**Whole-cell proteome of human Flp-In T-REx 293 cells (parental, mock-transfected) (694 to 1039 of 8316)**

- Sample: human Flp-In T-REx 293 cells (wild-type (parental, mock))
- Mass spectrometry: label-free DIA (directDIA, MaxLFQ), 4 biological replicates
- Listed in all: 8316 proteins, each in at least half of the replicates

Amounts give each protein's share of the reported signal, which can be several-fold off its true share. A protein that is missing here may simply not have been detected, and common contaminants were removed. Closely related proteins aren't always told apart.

| gene | description | abundance (%) |
| --- | --- | --- |
| CLPX | ATP-dependent clpX-like chaperone, mitochondrial | 0.025 |
| ERH | Enhancer of rudimentary homolog | 0.025 |
| ADK | Adenosine kinase | 0.025 |
| SSR4 | Translocon-associated protein subunit delta | 0.025 |
| PELP1 | Proline-, glutamic acid- and leucine-rich protein 1 | 0.025 |
| STOML2 | Stomatin-like protein 2, mitochondrial | 0.025 |
| MDC1 | Mediator of DNA damage checkpoint protein 1 | 0.025 |
| NKRF | NF-kappa-B-repressing factor | 0.025 |
| HCFC1 | Host cell factor 1 | 0.025 |
| LOC102724159 | Utp12 domain-containing protein | 0.025 |
| PHIP | PH-interacting protein | 0.024 |
| SDHA | Succinate dehydrogenase [ubiquinone] flavoprotein subunit, mitochondrial | 0.024 |
| TOR1AIP1 | Torsin-1A-interacting protein 1 | 0.024 |
| SMC2 | Structural maintenance of chromosomes protein 2 | 0.024 |
| CD2BP2 | CD2 antigen cytoplasmic tail-binding protein 2 | 0.024 |
| IPO7 | Importin-7 | 0.024 |
| ZC3HAV1 | Zinc finger CCCH-type antiviral protein 1 | 0.024 |
| NUP210 | Nuclear pore membrane glycoprotein 210 | 0.024 |
| MRPL23 | Large ribosomal subunit protein uL23m | 0.024 |
| IARS2 | Isoleucine--tRNA ligase, mitochondrial | 0.024 |
| PES1 | Pescadillo homolog | 0.024 |
| HNRNPDL | Heterogeneous nuclear ribonucleoprotein D-like | 0.024 |
| POLR2B | DNA-directed RNA polymerase II subunit RPB2 | 0.024 |
| FHL1 | Four and a half LIM domains protein 1 | 0.024 |
| CSTF3 | Cleavage stimulation factor subunit 3 | 0.024 |
| SMARCB1 | SWI/SNF-related matrix-associated actin-dependent regulator of chromatin subfamily B member 1 | 0.024 |
| TPX2 | Targeting protein for Xklp2 | 0.024 |
| RBM34 | RNA-binding protein 34 | 0.024 |
| RPL27 | Large ribosomal subunit protein eL27 | 0.024 |
| KRR1 | KRR1 small subunit processome component homolog | 0.024 |
| CREB1 | Cyclic AMP-responsive element-binding protein 1 | 0.023 |
| SRPRA | Signal recognition particle receptor subunit alpha | 0.023 |
| AAAS | Aladin | 0.023 |
| AGPS | Alkyldihydroxyacetonephosphate synthase, peroxisomal | 0.023 |
| PSMC5 | 26S proteasome regulatory subunit 8 | 0.023 |
| DDX6 | Probable ATP-dependent RNA helicase DDX6 | 0.023 |
| DDX50 | ATP-dependent RNA helicase DDX50 | 0.023 |
| YTHDF2 | YTH domain-containing family protein 2 | 0.023 |
| CHERP | Calcium homeostasis endoplasmic reticulum protein | 0.023 |
| TARS2 | Threonine--tRNA ligase, mitochondrial | 0.023 |
| RBM22 | Pre-mRNA-splicing factor RBM22 | 0.023 |
| ARPC2 | Actin-related protein 2/3 complex subunit 2 | 0.023 |
| NAT10 | RNA cytidine acetyltransferase | 0.023 |
| PLRG1 | Pleiotropic regulator 1 | 0.023 |
| CCAR1 | Cell division cycle and apoptosis regulator protein 1 | 0.023 |
| DAZAP1 | DAZ-associated protein 1 | 0.023 |
| NUP155 | Nuclear pore complex protein Nup155 | 0.023 |
| PPA1 | Inorganic pyrophosphatase | 0.023 |
| SLX9 | Ribosome biogenesis protein SLX9 homolog | 0.023 |
| HADHB | Trifunctional enzyme subunit beta, mitochondrial | 0.023 |
| OGT | UDP-N-acetylglucosamine--peptide N-acetylglucosaminyltransferase 110 kDa subunit | 0.023 |
| ZC3H15 | Zinc finger CCCH domain-containing protein 15 | 0.023 |
| TOMM70 | Mitochondrial import receptor subunit TOM70 | 0.023 |
| JAGN1 | Protein jagunal homolog 1 | 0.023 |
| LAMC1 | Laminin subunit gamma-1 | 0.022 |
| PDCD6IP | Programmed cell death 6-interacting protein | 0.022 |
| SNRNP70 | U1 small nuclear ribonucleoprotein 70 kDa | 0.022 |
| DDRGK1 | DDRGK domain-containing protein 1 | 0.022 |
| NDUFA10 | NADH dehydrogenase [ubiquinone] 1 alpha subcomplex subunit 10, mitochondrial | 0.022 |
| C11orf98 | Uncharacterized protein C11orf98 | 0.022 |
| FUBP3 | Far upstream element-binding protein 3 | 0.022 |
| PDS5A | Sister chromatid cohesion protein PDS5 homolog A | 0.022 |
| IQGAP1 | Ras GTPase-activating-like protein IQGAP1 | 0.022 |
| GSR | Glutathione reductase, mitochondrial | 0.022 |
| CYP51A1 | Lanosterol 14-alpha demethylase | 0.022 |
| RBM26 | RNA-binding protein 26 | 0.022 |
| NUMA1 | Nuclear mitotic apparatus protein 1 | 0.022 |
| OCLN | Occludin | 0.022 |
| ACADSB | Short/branched chain specific acyl-CoA dehydrogenase, mitochondrial | 0.022 |
| PRPS1L1 | Ribose-phosphate pyrophosphokinase 3 | 0.022 |
| SNRNP40 | U5 small nuclear ribonucleoprotein 40 kDa protein | 0.022 |
| PRP4K | Serine/threonine-protein kinase PRP4 homolog | 0.022 |
| SRP54 | Signal recognition particle subunit SRP54 | 0.022 |
| ATP1B1 | Sodium/potassium-transporting ATPase subunit beta-1 | 0.022 |
| IVD | Isovaleryl-CoA dehydrogenase, mitochondrial | 0.022 |
| TXNRD1 | Thioredoxin reductase 1, cytoplasmic | 0.022 |
| PSMC6 | 26S proteasome regulatory subunit 10B | 0.022 |
| ELAC2 | Zinc phosphodiesterase ELAC protein 2 | 0.022 |
| ALDH1B1 | Aldehyde dehydrogenase X, mitochondrial | 0.022 |
| ACP1 | Low molecular weight phosphotyrosine protein phosphatase | 0.021 |
| NUDT21 | Cleavage and polyadenylation specificity factor subunit 5 | 0.021 |
| ECHS1 | Enoyl-CoA hydratase, mitochondrial | 0.021 |
| FDFT1 | Squalene synthase | 0.021 |
| TMEM160 | Transmembrane protein 160 | 0.021 |
| LAS1L | Ribosomal biogenesis protein LAS1L | 0.021 |
| EMC2 | ER membrane protein complex subunit 2 | 0.021 |
| CEBPZ | CCAAT/enhancer-binding protein zeta | 0.021 |
| MACROH2A2 | Core histone macro-H2A.2 | 0.021 |
| STT3B | Dolichyl-diphosphooligosaccharide--protein glycosyltransferase subunit STT3B | 0.021 |
| EIF5 | Eukaryotic translation initiation factor 5 | 0.021 |
| RIF1 | Telomere-associated protein RIF1 | 0.021 |
| SAR1A | Small COPII coat GTPase SAR1A | 0.021 |
| MCCC2 | Methylcrotonoyl-CoA carboxylase beta chain, mitochondrial | 0.021 |
| GTF2F2 | General transcription factor IIF subunit 2 | 0.021 |
| EDC4 | Enhancer of mRNA-decapping protein 4 | 0.021 |
| COPG1 | Coatomer subunit gamma-1 | 0.021 |
| PRPF40A | Pre-mRNA-processing factor 40 homolog A | 0.021 |
| RNPEP | Aminopeptidase B | 0.021 |
| BLMH | Bleomycin hydrolase | 0.021 |
| MTA1 | Metastasis-associated protein MTA1 | 0.021 |
| UTP18 | U3 small nucleolar RNA-associated protein 18 homolog | 0.021 |
| MTDH | Protein LYRIC | 0.021 |
| RER1 | Protein RER1 | 0.021 |
| YLPM1 | YLP motif-containing protein 1 | 0.021 |
| FEN1 | Flap endonuclease 1 | 0.021 |
| NUP214 | Nuclear pore complex protein Nup214 | 0.021 |
| PRRC2A | Protein PRRC2A | 0.021 |
| MRPL12 | Large ribosomal subunit protein bL12m | 0.02 |
| AARS1 | Alanine--tRNA ligase, cytoplasmic | 0.02 |
| UTP15 | U3 small nucleolar RNA-associated protein 15 homolog | 0.02 |
| MARCKS | Myristoylated alanine-rich C-kinase substrate | 0.02 |
| BYSL | Bystin | 0.02 |
| UBE2S | Ubiquitin-conjugating enzyme E2 S | 0.02 |
| PRPF38A | Pre-mRNA-splicing factor 38A | 0.02 |
| CLINT1 | Clathrin interactor 1 | 0.02 |
| SRP72 | Signal recognition particle subunit SRP72 | 0.02 |
| HARS1 | Histidine--tRNA ligase, cytoplasmic | 0.02 |
| FANCI | Fanconi anemia group I protein | 0.02 |
| DNAJC7 | DnaJ homolog subfamily C member 7 | 0.02 |
| SRPK1 | SRSF protein kinase 1 | 0.02 |
| NCLN | BOS complex subunit NCLN | 0.02 |
| TMED5 | Transmembrane emp24 domain-containing protein 5 | 0.02 |
| ACOT13 | Acyl-coenzyme A thioesterase 13 | 0.02 |
| XPO7 | Exportin-7 | 0.02 |
| PSAT1 | Phosphoserine aminotransferase | 0.02 |
| SEC11A | Signal peptidase complex catalytic subunit SEC11A | 0.02 |
| SAE1 | SUMO-activating enzyme subunit 1 | 0.02 |
| LGALS3BP | Galectin-3-binding protein | 0.02 |
| GNL2 | Nucleolar GTP-binding protein 2 | 0.02 |
| CNOT1 | CCR4-NOT transcription complex subunit 1 | 0.02 |
| NAPA | Alpha-soluble NSF attachment protein | 0.02 |
| TAGLN2 | Transgelin-2 | 0.02 |
| TP53 | Cellular tumor antigen p53 | 0.02 |
| ESYT1 | Extended synaptotagmin-1 | 0.02 |
| TRAP1 | Heat shock protein 75 kDa, mitochondrial | 0.02 |
| TLN1 | Talin-1 | 0.02 |
| ALDH2 | Aldehyde dehydrogenase, mitochondrial | 0.02 |
| PPIL4 | Peptidyl-prolyl cis-trans isomerase-like 4 | 0.02 |
| PAICS | Bifunctional phosphoribosylaminoimidazole carboxylase/phosphoribosylaminoimidazole succinocarboxamide synthetase | 0.02 |
| TRMT10C | tRNA methyltransferase 10 homolog C | 0.02 |
| KPNA3 | Importin subunit alpha-4 | 0.02 |
| CAST | Calpastatin | 0.02 |
| AHNAK | Neuroblast differentiation-associated protein AHNAK | 0.02 |
| EIF4E | Eukaryotic translation initiation factor 4E | 0.02 |
| UBAP2L | Ubiquitin-associated protein 2-like | 0.02 |
| HACD3 | Very-long-chain (3R)-3-hydroxyacyl-CoA dehydratase 3 | 0.02 |
| TXLNA | Alpha-taxilin | 0.019 |
| KPNA2 | Importin subunit alpha-1 | 0.019 |
| LARP4 | La-related protein 4 | 0.019 |
| ANAPC7 | Anaphase-promoting complex subunit 7 | 0.019 |
| MRPS26 | Small ribosomal subunit protein mS26 | 0.019 |
| RBBP4 | Histone-binding protein RBBP4 | 0.019 |
| ASNS | Asparagine synthetase [glutamine-hydrolyzing] | 0.019 |
| CTNNA1 | Catenin alpha-1 | 0.019 |
| WDR1 | WD repeat-containing protein 1 | 0.019 |
| ALG5 | Dolichyl-phosphate beta-glucosyltransferase | 0.019 |
| NHS | Actin remodeling regulator NHS | 0.019 |
| SAMM50 | Sorting and assembly machinery component 50 homolog | 0.019 |
| DHX16 | Pre-mRNA-splicing factor ATP-dependent RNA helicase DHX16 | 0.019 |
| POR | NADPH--cytochrome P450 reductase | 0.019 |
| RPS7 | Small ribosomal subunit protein eS7 | 0.019 |
| POLR2A | DNA-directed RNA polymerase II subunit RPB1 | 0.019 |
| PUS1 | Pseudouridylate synthase 1 homolog | 0.019 |
| PITRM1 | Presequence protease, mitochondrial | 0.019 |
| RPF2 | Ribosome production factor 2 homolog | 0.019 |
| YME1L1 | ATP-dependent zinc metalloprotease YME1L1 | 0.019 |
| RRBP1 | Ribosome-binding protein 1 | 0.019 |
| FARSB | Phenylalanine--tRNA ligase beta subunit | 0.019 |
| DDX54 | ATP-dependent RNA helicase DDX54 | 0.019 |
| PDHB | Pyruvate dehydrogenase E1 component subunit beta, mitochondrial | 0.019 |
| ADH5 | Alcohol dehydrogenase class-3 | 0.019 |
| FIP1L1 | Pre-mRNA 3'-end-processing factor FIP1 | 0.019 |
| ECI2 | Enoyl-CoA delta isomerase 2 | 0.019 |
| OCIAD1 | OCIA domain-containing protein 1 | 0.019 |
| NDUFS7 | NADH dehydrogenase [ubiquinone] iron-sulfur protein 7, mitochondrial | 0.019 |
| MRPS22 | Small ribosomal subunit protein mS22 | 0.019 |
| DDX24 | ATP-dependent RNA helicase DDX24 | 0.019 |
| LUC7L3 | Luc7-like protein 3 | 0.019 |
| SEC63 | Translocation protein SEC63 homolog | 0.019 |
| XAB2 | Pre-mRNA-splicing factor SYF1 | 0.019 |
| HSPA4L | Heat shock 70 kDa protein 4L | 0.019 |
| NAA15 | N-alpha-acetyltransferase 15, NatA auxiliary subunit | 0.018 |
| MRPL22 | Large ribosomal subunit protein uL22m | 0.018 |
| AIP | AH receptor-interacting protein | 0.018 |
| UFD1 | Ubiquitin recognition factor in ER-associated degradation protein 1 | 0.018 |
| ANP32B | Acidic leucine-rich nuclear phosphoprotein 32 family member B | 0.018 |
| ATXN2L | Ataxin-2-like protein | 0.018 |
| MRTO4 | mRNA turnover protein 4 homolog | 0.018 |
| ACSL3 | Fatty acid CoA ligase Acsl3 | 0.018 |
| XPO5 | Exportin-5 | 0.018 |
| S100A10 | Protein S100-A10 | 0.018 |
| AQR | RNA helicase aquarius | 0.018 |
| CHTOP | Chromatin target of PRMT1 protein | 0.018 |
| CUL4B | Cullin-4B | 0.018 |
| SHCBP1 | SHC SH2 domain-binding protein 1 | 0.018 |
| RAB10 | Ras-related protein Rab-10 | 0.018 |
| DDB1 | DNA damage-binding protein 1 | 0.018 |
| CLPB | Mitochondrial disaggregase | 0.018 |
| BRIX1 | Ribosome biogenesis protein BRX1 homolog | 0.018 |
| FKBP5 | Peptidyl-prolyl cis-trans isomerase FKBP5 | 0.018 |
| MRPL39 | Large ribosomal subunit protein mL39 | 0.018 |
| RFC2 | Replication factor C subunit 2 | 0.018 |
| CDK1 | Cyclin-dependent kinase 1 | 0.018 |
| PSMD14 | 26S proteasome non-ATPase regulatory subunit 14 | 0.018 |
| FLOT1 | Flotillin-1 | 0.018 |
| EIF3L | Eukaryotic translation initiation factor 3 subunit L | 0.018 |
| DIABLO | Diablo IAP-binding mitochondrial protein | 0.018 |
| UFL1 | E3 UFM1-protein ligase 1 | 0.018 |
| GRPEL1 | GrpE protein homolog 1, mitochondrial | 0.018 |
| KIF11 | Kinesin-like protein KIF11 | 0.018 |
| PCM1 | Pericentriolar material 1 protein | 0.018 |
| TARS1 | Threonine--tRNA ligase 1, cytoplasmic | 0.018 |
| SKP1 | S-phase kinase-associated protein 1 | 0.018 |
| DNAJB1 | DnaJ homolog subfamily B member 1 | 0.018 |
| GPKOW | G-patch domain and KOW motifs-containing protein | 0.018 |
| SLC12A2 | Solute carrier family 12 member 2 | 0.018 |
| VAPA | Vesicle-associated membrane protein-associated protein A | 0.018 |
| GEMIN5 | Gem-associated protein 5 | 0.018 |
| SCML2 | Sex comb on midleg-like protein 2 | 0.018 |
| EXOSC10 | Exosome complex component 10 | 0.018 |
| POLDIP2 | Polymerase delta-interacting protein 2 | 0.018 |
| FKBP2 | Peptidyl-prolyl cis-trans isomerase FKBP2 | 0.018 |
| SUCLA2 | Succinate--CoA ligase [ADP-forming] subunit beta, mitochondrial | 0.018 |
| RBM15 | RNA-binding protein 15 | 0.018 |
| DNAJC8 | DnaJ homolog subfamily C member 8 | 0.018 |
| CLUH | Clustered mitochondria protein homolog | 0.018 |
| RPS15A | Small ribosomal subunit protein uS8 | 0.018 |
| PPM1G | Protein phosphatase 1G | 0.018 |
| GIGYF2 | GRB10-interacting GYF protein 2 | 0.018 |
| CTBP2 | C-terminal-binding protein 2 | 0.018 |
| TMED10 | Transmembrane emp24 domain-containing protein 10 | 0.018 |
| EIF4G3 | Eukaryotic translation initiation factor 4 gamma 3 | 0.017 |
| HSPA6 | Heat shock 70 kDa protein 6 | 0.017 |
| COQ8A | Atypical kinase COQ8A, mitochondrial | 0.017 |
| TTLL12 | Tubulin--tyrosine ligase-like protein 12 | 0.017 |
| XRCC1 | DNA repair protein XRCC1 | 0.017 |
| NVL | Nuclear valosin-containing protein-like | 0.017 |
| PSMC4 | 26S proteasome regulatory subunit 6B | 0.017 |
| STK26 | Serine/threonine-protein kinase 26 | 0.017 |
| PARN | Poly(A)-specific ribonuclease PARN | 0.017 |
| MMTAG2 | Multiple myeloma tumor-associated protein 2 | 0.017 |
| USP5 | Ubiquitin carboxyl-terminal hydrolase 5 | 0.017 |
| POLR1G | DNA-directed RNA polymerase I subunit RPA34 | 0.017 |
| ERLIN2 | Erlin-2 | 0.017 |
| DYNC1LI2 | Cytoplasmic dynein 1 light intermediate chain 2 | 0.017 |
| BAG6 | Large proline-rich protein BAG6 | 0.017 |
| TUBG1 | Tubulin gamma-1 chain | 0.017 |
| RRM2 | Ribonucleoside-diphosphate reductase subunit M2 | 0.017 |
| TLE3 | Transducin-like enhancer protein 3 | 0.017 |
| TPM1 | Tropomyosin alpha-1 chain | 0.017 |
| RAP1A | Ras-related protein Rap-1A | 0.017 |
| MIA3 | Transport and Golgi organization protein 1 homolog | 0.017 |
| BRD3 | Bromodomain-containing protein 3 | 0.017 |
| COPB2 | Coatomer subunit beta' | 0.017 |
| PSMF1 | Proteasome inhibitor PI31 subunit | 0.017 |
| GFM1 | Elongation factor G, mitochondrial | 0.017 |
| MRPL38 | Large ribosomal subunit protein mL38 | 0.017 |
| NUCKS1 | Nuclear ubiquitous casein and cyclin-dependent kinase substrate 1 | 0.017 |
| CAPZA1 | F-actin-capping protein subunit alpha-1 | 0.017 |
| PSMA3 | Proteasome subunit alpha type-3 | 0.017 |
| PFN2 | Profilin-2 | 0.017 |
| SLC16A1 | Monocarboxylate transporter 1 | 0.017 |
| UTP20 | Small subunit processome component 20 homolog | 0.017 |
| MAD2L1 | Mitotic spindle assembly checkpoint protein MAD2A | 0.017 |
| SAMHD1 | Deoxynucleoside triphosphate triphosphohydrolase SAMHD1 | 0.017 |
| PRPF3 | U4/U6 small nuclear ribonucleoprotein Prp3 | 0.017 |
| SOD1 | Superoxide dismutase [Cu-Zn] | 0.017 |
| SLC25A11 | Mitochondrial 2-oxoglutarate/malate carrier protein | 0.017 |
| TMX2 | Thioredoxin-related transmembrane protein 2 | 0.017 |
| CNP | 2',3'-cyclic-nucleotide 3'-phosphodiesterase | 0.017 |
| BTF3L4 | Transcription factor BTF3 homolog 4 | 0.017 |
| HMGA2 | High mobility group protein HMGI-C | 0.017 |
| RBM17 | Splicing factor 45 | 0.017 |
| THOC1 | THO complex subunit 1 | 0.017 |
| GSPT1 | Eukaryotic peptide chain release factor GTP-binding subunit ERF3A | 0.017 |
| CKAP2 | Cytoskeleton-associated protein 2 | 0.017 |
| DTYMK | Thymidylate kinase | 0.017 |
| PSME1 | Proteasome activator complex subunit 1 | 0.017 |
| MORC2 | ATPase MORC2 | 0.017 |
| SBDS | Ribosome maturation protein SBDS | 0.017 |
| DAD1 | Dolichyl-diphosphooligosaccharide--protein glycosyltransferase subunit DAD1 | 0.017 |
| SCAMP4 | Secretory carrier-associated membrane protein 4 | 0.017 |
| DHX37 | Probable ATP-dependent RNA helicase DHX37 | 0.017 |
| SRP19 | Signal recognition particle 19 kDa protein | 0.017 |
| NUP133 | Nuclear pore complex protein Nup133 | 0.017 |
| AKAP1 | A-kinase anchor protein 1, mitochondrial | 0.016 |
| UBE2K | Ubiquitin-conjugating enzyme E2 K | 0.016 |
| MRPS23 | Small ribosomal subunit protein mS23 | 0.016 |
| CAPZB | F-actin-capping protein subunit beta | 0.016 |
| NDUFA9 | NADH dehydrogenase [ubiquinone] 1 alpha subcomplex subunit 9, mitochondrial | 0.016 |
| XPO1 | Exportin-1 | 0.016 |
| AKAP12 | A-kinase anchor protein 12 | 0.016 |
| ACAD9 | Complex I assembly factor ACAD9, mitochondrial | 0.016 |
| PFDN2 | Prefoldin subunit 2 | 0.016 |
| SNX1 | Sorting nexin-1 | 0.016 |
| CRNKL1 | Crooked neck-like protein 1 | 0.016 |
| SDF2L1 | Stromal cell-derived factor 2-like protein 1 | 0.016 |
| PITPNB | Phosphatidylinositol transfer protein beta isoform | 0.016 |
| LRRC40 | Leucine-rich repeat-containing protein 40 | 0.016 |
| PPP5C | Serine/threonine-protein phosphatase 5 | 0.016 |
| ENAH | Protein enabled homolog | 0.016 |
| LSM6 | U6 snRNA-associated Sm-like protein LSm6 | 0.016 |
| RPL7L1 | Ribosomal protein uL30-like | 0.016 |
| CARS2 | Probable cysteine--tRNA ligase, mitochondrial | 0.016 |
| CFAP20 | Cilia- and flagella-associated protein 20 | 0.016 |
| NAMPT | Nicotinamide phosphoribosyltransferase | 0.016 |
| CDC37 | Hsp90 co-chaperone Cdc37 | 0.016 |
| CTNND1 | Catenin delta-1 | 0.016 |
| CDK11B | Cyclin-dependent kinase 11B | 0.016 |
| HK1 | Hexokinase-1 | 0.016 |
| LNPK | Endoplasmic reticulum junction formation protein lunapark | 0.016 |
| PSMA4 | Proteasome subunit alpha type-4 | 0.016 |
| NUP160 | Nuclear pore complex protein Nup160 | 0.016 |
| LPCAT1 | Lysophosphatidylcholine acyltransferase 1 | 0.016 |
| HADH | Hydroxyacyl-coenzyme A dehydrogenase, mitochondrial | 0.016 |
| ECI1 | Enoyl-CoA delta isomerase 1, mitochondrial | 0.016 |
| MGST1 | Microsomal glutathione S-transferase 1 | 0.016 |
| PAK4 | Serine/threonine-protein kinase PAK 4 | 0.016 |
| EZR | Ezrin | 0.016 |
| LMAN1 | Protein ERGIC-53 | 0.016 |
| GLO1 | Lactoylglutathione lyase | 0.016 |
| DSP | Desmoplakin | 0.016 |
| SRM | Spermidine synthase | 0.015 |
| MDN1 | Midasin | 0.015 |
| SART3 | Spliceosome associated factor 3, U4/U6 recycling protein | 0.015 |
| PRPF19 | Pre-mRNA-processing factor 19 | 0.015 |
| P4HA1 | Prolyl 4-hydroxylase subunit alpha-1 | 0.015 |
| MT-ATP6 | ATP synthase F(0) complex subunit a | 0.015 |
| EIF2AK2 | Interferon-induced, double-stranded RNA-activated protein kinase | 0.015 |
| BLVRA | Biliverdin reductase A | 0.015 |
| MRPL10 | Large ribosomal subunit protein uL10m | 0.015 |
| PSMA5 | Proteasome subunit alpha type-5 | 0.015 |
| OPA1 | Dynamin-like GTPase OPA1, mitochondrial | 0.015 |
| KIN | DNA/RNA-binding protein KIN17 | 0.015 |
| CCDC124 | Coiled-coil domain-containing protein 124 | 0.015 |
| RFC5 | Replication factor C subunit 5 | 0.015 |
| NEMP1 | Nuclear envelope integral membrane protein 1 | 0.015 |
| DCXR | L-xylulose reductase | 0.015 |
| NUP85 | Nuclear pore complex protein Nup85 | 0.015 |
| ADSL | Adenylosuccinate lyase | 0.015 |
| VBP1 | Prefoldin subunit 3 | 0.015 |
| NXF1 | Nuclear RNA export factor 1 | 0.015 |
| ADD3 | Gamma-adducin | 0.015 |
| TST | Thiosulfate sulfurtransferase | 0.015 |
| ERGIC3 | Endoplasmic reticulum-Golgi intermediate compartment protein 3 | 0.015 |
| PDS5B | Sister chromatid cohesion protein PDS5 homolog B | 0.015 |